# A0A3Q2TUG0, cwf21 domain-containing protein, Gallus gallus

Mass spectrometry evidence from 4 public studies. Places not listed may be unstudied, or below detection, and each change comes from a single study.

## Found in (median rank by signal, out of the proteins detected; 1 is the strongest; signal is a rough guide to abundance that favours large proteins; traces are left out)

- midbrain  rank 2700 of 5800 (1 study)
- chondrogenic micromass culture  rank 3000 of 5900 (1 study)
- bursa of Fabricius (Gallus gallus with Reticuloendotheliosis virus)  rank 2900 of 5600 (1 study)

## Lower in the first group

- day 6 vs day 1 of chondrogenic culture — chondrogenic micromass cultures from chicken embryonic limb bud chondroprogenitor cells — 2.5-fold (n=3)

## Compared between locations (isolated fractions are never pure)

- migrasomes (collagen) vs cell body — Gallus gallus embryo cells — 2.1-fold lower (n=3)
- migrasomes (trypsin) vs cell body — Gallus gallus embryo cells — 2.4-fold lower (n=2)